**Glycine max Alpha-MPP (GLYMA_08G031800)**

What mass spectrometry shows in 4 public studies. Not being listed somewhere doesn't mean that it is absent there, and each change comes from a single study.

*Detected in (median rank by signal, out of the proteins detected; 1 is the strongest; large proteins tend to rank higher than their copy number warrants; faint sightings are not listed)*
- root | no. 470 of 5500 (1 study)
- leaf | no. 530 of 4500 (2 studies, 400 to 660)
- radicle | no. 660 of 3100 (1 study)